# GLYMA_04G028500 – Thioredoxin domain-containing protein in Glycine max

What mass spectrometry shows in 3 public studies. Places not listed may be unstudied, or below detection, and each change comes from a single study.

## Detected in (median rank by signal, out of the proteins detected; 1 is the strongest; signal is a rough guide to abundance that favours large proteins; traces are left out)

- root — #1100 of 5500 (1 study)
- radicle — #1000 of 3100 (1 study)
- leaf — #2400 of 7200 (1 study)